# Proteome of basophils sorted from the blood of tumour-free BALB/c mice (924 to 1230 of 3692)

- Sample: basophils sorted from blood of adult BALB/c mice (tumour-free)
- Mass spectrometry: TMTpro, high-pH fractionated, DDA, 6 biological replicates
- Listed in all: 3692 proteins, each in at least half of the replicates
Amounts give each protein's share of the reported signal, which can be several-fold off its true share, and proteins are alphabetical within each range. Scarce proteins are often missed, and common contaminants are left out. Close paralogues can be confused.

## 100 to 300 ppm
- Acad9 (Complex I assembly factor ACAD9, mitochondrial) [Q8JZN5]
- Acadm (Medium-chain specific acyl-CoA dehydrogenase, mitochondrial) [P45952]
- Acadvl (Very long-chain specific acyl-CoA dehydrogenase, mitochondrial) [P50544]
- Acot7 (Cytosolic acyl coenzyme A thioester hydrolase) [E9PYH2]
- Acot9 (Acyl-coenzyme A thioesterase 9, mitochondrial) [Q9R0X4]
- Actl6a (Actin-like protein 6A) [Q9Z2N8]
- Acyp1 (Acylphosphatase) [E9QJT5]
- Adam10 (Disintegrin and metalloproteinase domain-containing protein 10) [O35598]
- Adsl (Adenylosuccinate lyase) [P54822]
- Ahsa1 (Activator of 90 kDa heat shock protein ATPase homolog 1) [Q8BK64]
- Alad (Delta-aminolevulinic acid dehydratase) [P10518]
- Aldh1a1 (Aldehyde dehydrogenase 1A1) [P24549]
- Aldh3a2 (Aldehyde dehydrogenase) [B1ATI0]
- Aldh4a1 (Delta-1-pyrroline-5-carboxylate dehydrogenase, mitochondrial) [Q8CHT0]
- Alox12 (Polyunsaturated fatty acid lipoxygenase ALOX12) [P39655]
- Ampd2 (AMP deaminase 2) [Q9DBT5]
- Apaf1 (Apoptotic protease-activating factor 1) [O88879]
- Apex1 (DNA repair nuclease/redox regulator APEX1) [P28352]
- Apmap (Adipocyte plasma membrane-associated protein) [Q9D7N9]
- Aqp1 (Aquaporin-1) [Q02013]
- Arrb2 (Beta-arrestin-2) [Q91YI4]
- Asl (Argininosuccinate lyase) [Q91YI0]
- Atad3a (ATPase family AAA domain-containing protein 3A) [Q925I1]
- Atox1 (Copper transport protein ATOX1) [O08997]
- Atp1b1 (Sodium/potassium-transporting ATPase subunit beta-1) [P14094]
- Atp5me (ATP synthase F(0) complex subunit e, mitochondrial) [Q06185]
- Atp6v0d1 (V-type proton ATPase subunit d 1) [P51863]
- Atp6v1c1 (V-type proton ATPase subunit C 1) [Q9Z1G3]
- Blvra (Biliverdin reductase A) [Q9CY64]
- Bub3 (Mitotic checkpoint protein BUB3) [Q9WVA3]
- C3 (Complement C3) [P01027]
- C4b (Complement C4-B) [P01029]
- Cacybp (Calcyclin-binding protein) [Q9CXW3]
- Cbfb (Core-binding factor subunit beta) [Q08024]
- Cd47 (Leukocyte surface antigen CD47) [A0A2R8W6P0]
- Cd48 (CD48 antigen) [P18181]
- Cdc5l (Cell division cycle 5-like protein) [Q6A068]
- Cebpa (CCAAT/enhancer-binding protein alpha) [P53566]
- Ces1c (Carboxylesterase 1C) [P23953]
- Ciapin1 (Anamorsin) [Q8WTY4]
- Cisd2 (CDGSH iron-sulfur domain-containing protein 2) [Q9CQB5]
- Cnot1 (CCR4-NOT transcription complex subunit 1) [Q6ZQ08]
- Cnpy2 (Protein canopy homolog 2) [Q9QXT0]
- Cpa3 (Mast cell carboxypeptidase A) [P15089]
- Cpne1 (Copine-1) [Q8C166]
- Crot (Peroxisomal carnitine O-octanoyltransferase) [Q9DC50]
- Cstb (Cystatin-B) [Q62426]
- Ctbp2 (C-terminal-binding protein 2) [P56546]
- Ctnna1 (Catenin alpha-1) [P26231]
- Ctsb (Cathepsin B) [P10605]
- Ctse (Cathepsin E) [P70269]
- D8Ertd738e (Leydig cell tumor 10 kDa protein homolog) [Q8R1F0]
- Dbi (Acyl-CoA-binding protein) [Q4VWZ5]
- Dcps (m7GpppX diphosphatase) [Q9DAR7]
- Ddx19a (ATP-dependent RNA helicase DDX19A) [Q61655]
- Ddx23 (Probable ATP-dependent RNA helicase DDX23) [D3Z0M9]
- Ddx42 (ATP-dependent RNA helicase DDX42) [Q810A7]
- Decr1 (2,4-dienoyl-CoA reductase [(3E)-enoyl-CoA-producing], mitochondrial) [Q9CQ62]
- Def6 (IRF4-binding protein) [A0A0R4IZX1]
- Dhrs4 (Dehydrogenase/reductase SDR family member 4) [Q99LB2]
- Dlat (Dihydrolipoyllysine-residue acetyltransferase component of pyruvate dehydrogenase complex, mitochondrial) [Q8BMF4]
- Dnaja1 (DnaJ homolog subfamily A member 1) [P63037]
- Dnajc3 (DnaJ homolog subfamily C member 3) [Q91YW3]
- Dnajc9 (DnaJ homolog subfamily C member 9) [Q91WN1]
- Dnmt1 (DNA (cytosine-5)-methyltransferase 1) [P13864]
- Dok3 (Docking protein 3) [Q9QZK7]
- Dstn (Destrin) [Q9R0P5]
- Dync1i2 (Cytoplasmic dynein 1 intermediate chain 2) [A2BFF9]
- Eci1 (Enoyl-CoA delta isomerase 1, mitochondrial) [P42125]
- Eif1a (Eukaryotic translation initiation factor 4C) [A0A494BB95]
- Eif2s2 (Eukaryotic translation initiation factor 2 subunit 2) [Q99L45]
- Eif3d (Eukaryotic translation initiation factor 3 subunit D) [O70194]
- Eif3g (Eukaryotic translation initiation factor 3 subunit G) [Q9Z1D1]
- Eif3h (Eukaryotic translation initiation factor 3 subunit H) [Q91WK2]
- Eif3j2 (Eukaryotic translation initiation factor 3 subunit J-B) [Q66JS6]
- Eif4h (Eukaryotic translation initiation factor 4H) [Q9WUK2]
- Eif5 (Eukaryotic translation initiation factor 5) [P59325]
- Eif5b (Eukaryotic translation initiation factor 5B) [Q05D44]
- Emilin2 (EMILIN-2) [Q8K482]
- Etf1 (Eukaryotic peptide chain release factor subunit 1) [Q8BWY3]
- Etfdh (Electron transfer flavoprotein-ubiquinone oxidoreductase, mitochondrial) [Q921G7]
- Fabp5 (Fatty acid-binding protein 5) [Q05816]
- Farsb (Phenylalanine--tRNA ligase beta subunit) [Q9WUA2]
- Fcgr3 (Low affinity immunoglobulin gamma Fc region receptor III) [P08508]
- Fis1 (Mitochondrial fission 1 protein) [Q9CQ92]
- Fkbp15 (FK506-binding protein 15) [Q6P9Q6]
- Fkbp5 (Peptidyl-prolyl cis-trans isomerase FKBP5) [Q64378]
- Fus (RNA-binding protein FUS) [P56959]
- Fut8 (Alpha-(1,6)-fucosyltransferase) [Q9WTS2]
- Fyn (Tyrosine-protein kinase Fyn) [P39688]
- Gatad2a (Transcriptional repressor p66 alpha) [Q8CHY6]
- Gcn1 (Stalled ribosome sensor GCN1) [E9PVA8]
- Ggh (Gamma-glutamyl hydrolase) [Q9Z0L8]
- Git2 (GIT ArfGAP 2) [E9PVA6]
- Glg1 (Golgi apparatus protein 1) [Q61543]
- Gnas (Guanine nucleotide-binding protein G(s) subunit alpha isoforms XLas) [Q6R0H7]
- Gnb1 (Guanine nucleotide-binding protein G(I)/G(S)/G(T) subunit beta-1) [P62874]
- Gng5 (Guanine nucleotide-binding protein G(I)/G(S)/G(O) subunit gamma-5) [Q80SZ7]
- Gp5 (Platelet glycoprotein V) [O08742]
- Grk2 (Beta-adrenergic receptor kinase 1) [Q99MK8]
- Grn (Progranulin) [Q3U9N4]
- Gsdmd (Gasdermin-D) [Q9D8T2]
- Gsto1 (Glutathione S-transferase omega-1) [O09131]
- H1f10 (H1.10 linker histone) [A0A991ENW0]
- H2-L (H-2 class I histocompatibility antigen, L-D alpha chain) [P01897]
- H3-5 (Histone H3.3C) [P02301]
- Hdgfl2 (Hepatoma-derived growth factor-related protein 2) [Q3UMU9]
- Hdlbp (Vigilin) [Q8VDJ3]
- Hexa (Beta-hexosaminidase subunit alpha) [P29416]
- Hgs (Hepatocyte growth factor-regulated tyrosine kinase substrate) [Q3UMA3]
- Hint1 (Adenosine 5'-monophosphoramidase HINT1) [P70349]
- Hnrnpdl (Heterogeneous nuclear ribonucleoprotein D-like) [D3YTQ3]
- Hnrnpr (Heterogeneous nuclear ribonucleoprotein Q) [Q8VHM5]
- Hprt1 (Hypoxanthine-guanine phosphoribosyltransferase) [P00493]
- Hpx (Hemopexin) [Q91X72]
- Hsd17b4 (Peroxisomal multifunctional enzyme type 2) [P51660]
- Hspa4l (Heat shock 70 kDa protein 4L) [P48722]
- Hsph1 (Heat shock protein 105 kDa) [Q61699]
- Htatsf1 (17S U2 SnRNP complex component HTATSF1) [Q8BGC0]
- Ipo5 (Importin-5) [Q8BKC5]
- Isyna1 (Inositol-3-phosphate synthase 1) [Q9JHU9]
- Itsn2 (Intersectin 2) [B2RR82]
- Jak1 (Tyrosine-protein kinase) [B1ASP2]
- Jup (Junction plakoglobin) [Q02257]
- Kcnab2 (Voltage-gated potassium channel subunit beta-2) [A0A571BGH0]
- Kdm1a (Lysine-specific histone demethylase) [A3KG93]
- Kif2a (Kinesin-like protein KIF2A) [P28740]
- Lars1 (Leucine--tRNA ligase, cytoplasmic) [Q8BMJ2]
- Letm1 (Mitochondrial proton/calcium exchanger protein) [Q9Z2I0]
- Lims1 (LIM and senescent cell antigen-like-containing domain protein) [E9QP62]
- Lpcat2 (Lysophosphatidylcholine acyltransferase 2) [Q8BYI6]
- M6pr (Cation-dependent mannose-6-phosphate receptor) [P24668]
- Man2b2 (Epididymis-specific alpha-mannosidase) [O54782]
- Manba (Beta-mannosidase) [A0A0R4J092]
- Mapk3 (Mitogen-activated protein kinase 3) [Q63844]
- Mars1 (Methionine--tRNA ligase, cytoplasmic) [Q68FL6]
- Mat2a (S-adenosylmethionine synthase isoform type-2) [Q3THS6]
- Me2 (NAD-dependent malic enzyme, mitochondrial) [Q99KE1]
- Mia3 (Transport and Golgi organization protein 1 homolog) [A0A0R4J2D3]
- Mif (Macrophage migration inhibitory factor) [P34884]
- Mob1b (MOB kinase activator 1B) [Q3UDM0]
- Mrpl23 (Large ribosomal subunit protein uL23m) [A0A1B0GSZ9]
- Mtdh (Protein LYRIC) [Q80WJ7]
- Mtrex (Exosome RNA helicase MTR4) [Q9CZU3]
- Myo1c (Unconventional myosin-Ic) [Q9WTI7]
- Naa15 (N(alpha)-acetyltransferase 15, NatA auxiliary subunit) [G3X8Y3]
- Nans (N-acetylneuraminate-9-phosphate synthase) [Q99J77]
- Ncbp1 (Nuclear cap-binding protein subunit 1) [Q3UYV9]
- Ncf4 (Neutrophil cytosol factor 4) [P97369]
- Ndufa10 (NADH dehydrogenase [ubiquinone] 1 alpha subcomplex subunit 10, mitochondrial) [Q99LC3]
- Ndufa5 (NADH dehydrogenase [ubiquinone] 1 alpha subcomplex subunit 5) [Q9CPP6]
- Ndufa7 (NADH dehydrogenase [ubiquinone] 1 alpha subcomplex subunit 7) [Q9Z1P6]
- Ndufa8 (NADH dehydrogenase [ubiquinone] 1 alpha subcomplex subunit 8) [Q9DCJ5]
- Ndufa9 (NADH dehydrogenase [ubiquinone] 1 alpha subcomplex subunit 9, mitochondrial) [Q9DC69]
- Ndufs7 (NADH dehydrogenase [ubiquinone] iron-sulfur protein 7, mitochondrial) [Q9DC70]
- Ndufv1 (NADH dehydrogenase [ubiquinone] flavoprotein 1, mitochondrial) [Q91YT0]
- Ndufv2 (NADH dehydrogenase [ubiquinone] flavoprotein 2, mitochondrial) [Q9D6J6]
- Nhsl2 (NHS-like protein 2) [B1AXH1]
- Nmral1 (NmrA-like family domain-containing protein 1) [Q8K2T1]
- Nomo1 (BOS complex subunit NOMO1) [Q6GQT9]
- Nploc4 (Nuclear protein localization protein 4 homolog) [A0A991EQV5]
- Nucb2 (Nucleobindin-2) [P81117]
- Nudt21 (Cleavage and polyadenylation specificity factor subunit 5) [Q9CQF3]
- Nup155 (Nuclear pore complex protein Nup155) [Q99P88]
- Nup98 (Nuclear pore complex protein Nup98-Nup96) [A0A1B0GSX7]
- Nutf2 (Nuclear transport factor 2) [P61971]
- Ogfr (Opioid growth factor receptor) [Q99PG2]
- Ola1 (Obg-like ATPase 1) [Q9CZ30]
- Oxct1 (Succinyl-CoA:3-ketoacid coenzyme A transferase 1, mitochondrial) [Q9D0K2]
- Oxsr1 (Serine/threonine-protein kinase OSR1) [Q6P9R2]
- Pacsin2 (Protein kinase C and casein kinase substrate in neurons protein 2) [Q9WVE8]
- Pafah2 (Platelet-activating factor acetylhydrolase) [E9QNW6]
- Paics (Bifunctional phosphoribosylaminoimidazole carboxylase/phosphoribosylaminoimidazole succinocarboxamide synthetase) [Q9DCL9]
- Parp1 (Poly [ADP-ribose] polymerase) [Q921K2]
- Pcmt1 (Protein-L-isoaspartate O-methyltransferase) [E0CYV0]
- Pdcd5 (Programmed cell death protein 5) [P56812]
- Pds5b (PDS5 cohesin associated factor B) [F8WHU5]
- Pgls (6-phosphogluconolactonase) [Q9CQ60]
- Pgm2 (Phosphopentomutase) [Q7TSV4]
- Phf5a (PHD finger-like domain-containing protein 5A) [P83870]
- Pip4k2a (Phosphatidylinositol 5-phosphate 4-kinase type-2 alpha) [O70172]
- Pkn1 (Serine/threonine-protein kinase N1) [P70268]
- Plcg2 (1-phosphatidylinositol 4,5-bisphosphate phosphodiesterase gamma-2) [Q8CIH5]
- Polr2a (DNA-directed RNA polymerase II subunit RPB1) [P08775]
- Ppa1 (Inorganic pyrophosphatase) [Q9D819]
- Ppid (Peptidyl-prolyl cis-trans isomerase D) [Q9CR16]
- Ppp6c (Serine/threonine-protein phosphatase 6 catalytic subunit) [Q9CQR6]
- Ppp6r1 (Serine/threonine-protein phosphatase 6 regulatory subunit 1) [Q7TSI3]
- Ppt1 (Palmitoyl-protein thioesterase 1) [O88531]
- Prps1l3 (Ribose-phosphate pyrophosphokinase 1) [G3UXL2]
- Prrc2c (Protein PRRC2C) [Q3TLH4]
- Psma2 (Proteasome subunit alpha type-2) [P49722]
- Psmb4 (Proteasome subunit beta type-4) [P99026]
- Psmb6 (Proteasome subunit beta type-6) [Q60692]
- Psmd11 (26S proteasome non-ATPase regulatory subunit 11) [Q8BG32]
- Pstpip1 (Proline-serine-threonine phosphatase-interacting protein 1) [A0A0R4J0P5]
- Ptges3 (Prostaglandin E synthase 3) [Q9R0Q7]
- Pxn (Paxillin) [A0A1D5RMM8]
- Qars1 (Glutamine--tRNA ligase) [Q8BML9]
- Rab18 (Ras-related protein Rab-18) [A0A3Q4EI12]
- Rab2a (Ras-related protein Rab-2A) [P53994]
- Rab35 (Ras-related protein Rab-35) [Q6PHN9]
- Rab37 (small monomeric GTPase) [Q544E8]
- Rab5c (small monomeric GTPase) [Q8C266]
- Rab6a (Ras-related protein Rab-6A) [P35279]
- Ranbp1 (Ran-specific GTPase-activating protein) [P34022]
- Ranbp3 (Ran-binding protein 3) [A0A3B2WCL5]
- Rasal3 (RAS protein activator like-3) [Q8C2K5]
- Rassf2 (Ras association domain-containing protein 2) [Q8BMS9]
- Rbm10 (RNA-binding protein 10) [Q99KG3]
- Rbm5 (RNA-binding protein 5) [Q91YE7]
- Rcn1 (Reticulocalbin-1) [Q05186]
- Rigi (Antiviral innate immune response receptor RIG-I) [Q6Q899]
- Ripk3 (Receptor-interacting serine/threonine-protein kinase 3) [Q9QZL0]
- Ripor2 (Rho family-interacting cell polarization regulator 2) [Q80U16]
- Rock1 (Rho-associated protein kinase 1) [P70335]
- Rpl10 (Large ribosomal subunit protein uL16) [Q6ZWV3]
- Rpl19 (Large ribosomal subunit protein eL19) [P84099]
- Rpl22 (Large ribosomal subunit protein eL22) [P67984]
- Rpl35 (Large ribosomal subunit protein uL29) [Q6ZWV7]
- Rpl36 (Large ribosomal subunit protein eL36) [P47964]
- Rpl38 (Large ribosomal subunit protein eL38) [Q9JJI8]
- Rps12 (40S ribosomal protein S12) [A0A1W2P7A1]
- Rps8 (Small ribosomal subunit protein eS8) [P62242]
- Rtcb (RNA-splicing ligase RtcB homolog) [Q99LF4]
- Runx1 (Runt-related transcription factor) [G3UWD2]
- Samsn1 (SAM domain-containing protein SAMSN-1) [P57725]
- Satb1 (DNA-binding protein SATB) [E9PVB7]
- Scamp2 (Secretory carrier-associated membrane protein 2) [Q9ERN0]
- Sdf2l1 (Stromal cell-derived factor 2-like protein 1) [Q9ESP1]
- Sec11a (Signal peptidase complex catalytic subunit SEC11) [D3YTS1]
- Sec22b (Vesicle-trafficking protein SEC22b) [O08547]
- Septin2 (Septin-2) [P42208]
- Serpina3g (Serine protease inhibitor A3G) [Q5I2A0]
- Sfxn3 (Sideroflexin-3) [Q91V61]
- Sh3bp1 (SH3 domain-binding protein 1) [A2A5V2]
- Sh3kbp1 (SH3 domain-containing kinase-binding protein 1) [Q8R550]
- Shmt1 (Serine hydroxymethyltransferase, cytosolic) [P50431]
- Skp1 (S-phase kinase-associated protein 1) [Q9WTX5]
- Slc14a1 (Urea transporter 1) [Q8VHL0]
- Slc16a1 (Monocarboxylate transporter 1) [P53986]
- Slc25a1 (Tricarboxylate transport protein, mitochondrial) [Q8JZU2]
- Slc25a12 (Electrogenic aspartate/glutamate antiporter SLC25A12, mitochondrial) [Q8BH59]
- Slc2a3 (Solute carrier family 2, facilitated glucose transporter member 3) [P32037]
- Sltm (SAFB-like transcription modulator) [Q8CH25]
- Smarca4 (SWI/SNF related, matrix associated, actin dependent regulator of chromatin, subfamily a, member 4) [A0A0R4J170]
- Smarcd2 (SWI/SNF-related matrix-associated actin-dependent regulator of chromatin subfamily D member 2) [Q99JR8]
- Smarce1 (SWI/SNF-related matrix-associated actin-dependent regulator of chromatin subfamily E member 1) [O54941]
- Snrpb (Small nuclear ribonucleoprotein-associated protein B) [P27048]
- Snrpb2 (U2 small nuclear ribonucleoprotein B'') [Q9CQI7]
- Snrpd3 (Small nuclear ribonucleoprotein Sm D3) [P62320]
- Snu13 (NHP2-like protein 1) [Q9D0T1]
- Snx1 (Sorting nexin-1) [Q9WV80]
- Snx3 (Sorting nexin-3) [O70492]
- Sord (Sorbitol dehydrogenase) [Q64442]
- Srp14 (Signal recognition particle 14 kDa protein) [P16254]
- Srp54 (Signal recognition particle subunit SRP54) [P14576]
- Srp72 (Signal recognition particle subunit SRP72) [F8VQC1]
- Srsf6 (Serine/arginine-rich splicing factor 6) [Q3TWW8]
- Ssr1 (Translocon-associated protein subunit alpha) [A0A286YCG8]
- Stat1 (Signal transducer and activator of transcription) [A0A087WSP5]
- Stat5b (Signal transducer and activator of transcription 5B) [P42232]
- Stk26 (Serine/threonine-protein kinase 26) [Q99JT2]
- Strap (Serine-threonine kinase receptor-associated protein) [Q9Z1Z2]
- Strn (Striatin) [O55106]
- Sts (Steryl-sulfatase) [P50427]
- Stxbp2 (Syntaxin-binding protein 2) [Q64324]
- Sub1 (Activated RNA polymerase II transcriptional coactivator p15) [P11031]
- Sumo1 (Small ubiquitin-related modifier 1) [P63166]
- Supt5h (Transcription elongation factor SPT5) [O55201]
- Surf4 (Surfeit locus protein 4) [Q64310]
- Tapbp (Tapasin) [Q3TCU5]
- Tbl1xr1 (F-box-like/WD repeat-containing protein TBL1XR1) [Q8BHJ5]
- Tcea1 (Transcription elongation factor A protein 1) [P10711]
- Tcerg1 (Transcription elongation regulator 1) [Q8CGF7]
- Tcof1 (Treacle ribosome biogenesis factor 1) [H3BL37]
- Tes (Testin) [Q921W7]
- Tma7 (Translation machinery-associated protein 7) [Q8K003]
- Tmed7 (Transmembrane emp24 domain-containing protein 7) [D3YZZ5]
- Tmed9 (Transmembrane emp24 domain-containing protein 9) [Q99KF1]
- Tmx3 (Protein disulfide-isomerase TMX3) [Q8BXZ1]
- Tsn (Translin) [Q62348]
- Tubb1 (Tubulin beta-1 chain) [A2AQ07]
- Tubb5 (Tubulin beta-5 chain) [P99024]
- Txndc12 (Thioredoxin domain-containing protein 12) [Q9CQU0]
- Ube2d3 (E2 ubiquitin-conjugating enzyme) [A0A0G2JGL0]
- Ubr4 (E3 ubiquitin-protein ligase UBR4) [A2AN08]
- Ubxn1 (UBX domain-containing protein 1) [Q922Y1]
- Upf1 (Regulator of nonsense transcripts 1) [Q9EPU0]
- Uqcrfs1 (Cytochrome b-c1 complex subunit Rieske, mitochondrial) [Q9CR68]
- Uqcrh (Cytochrome b-c1 complex subunit 6, mitochondrial) [P99028]
- Uqcrq (Cytochrome b-c1 complex subunit 8) [Q9CQ69]
- Usp14 (Ubiquitin carboxyl-terminal hydrolase 14) [Q9JMA1]
- Usp7 (Ubiquitin carboxyl-terminal hydrolase 7) [E9PXY8]
- Usp9x (Ubiquitin carboxyl-terminal hydrolase 9X) [P70398]
- Vamp8 (Vesicle-associated membrane protein 8) [A0A0R4J0R1]
- Vapb (Vesicle-associated membrane protein, associated protein B and C) [Q8BH80]
- Vbp1 (Prefoldin subunit 3) [P61759]
- Vps29 (Vacuolar protein sorting-associated protein 29) [Q9QZ88]
- Vps4b (Vacuolar protein sorting-associated protein 4B) [P46467]
- Vwa5a (von Willebrand factor A domain-containing protein 5A) [Q99KC8]
- Wars1 (Tryptophan--tRNA ligase, cytoplasmic) [P32921]
- Was (Actin nucleation-promoting factor WAS) [P70315]
- Xrn2 (5'-3' exoribonuclease 2) [Q9DBR1]
- Yars1 (Tyrosine--tRNA ligase) [A2A7S7]
- Yy1 (Transcriptional repressor protein YY1) [Q00899]
- Zc3hav1 (Zinc finger CCCH-type antiviral protein 1) [D3Z5I1]